== Chlamydomonas reinhardtii IFT122 – Intraflagellar Transport Protein___(1 of 1) PTHR12764//PTHR12764:SF4 - WD REPEAT DOMAIN-RELATED // INTRAFLAGELLAR TRANSPORT PROTEIN 122 HOMOLOG ==

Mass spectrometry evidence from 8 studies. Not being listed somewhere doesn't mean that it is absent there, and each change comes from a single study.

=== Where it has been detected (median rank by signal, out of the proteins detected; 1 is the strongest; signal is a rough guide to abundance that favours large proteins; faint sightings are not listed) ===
- cultured cells [no. 1900 of 3300 (4 studies, 1400 to 3900)]

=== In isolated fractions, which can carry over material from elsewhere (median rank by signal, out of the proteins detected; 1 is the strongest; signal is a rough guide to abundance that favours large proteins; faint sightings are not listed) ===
- flagella, membrane and matrix [no. 34 of 560 (1 study)]
- cultured cells, extracellular vesicles [no. 67 of 1400 (1 study)]
- cilia [no. 180 of 940 (1 study)]
- cultured cells, cilia [no. 210 of 820 (1 study)]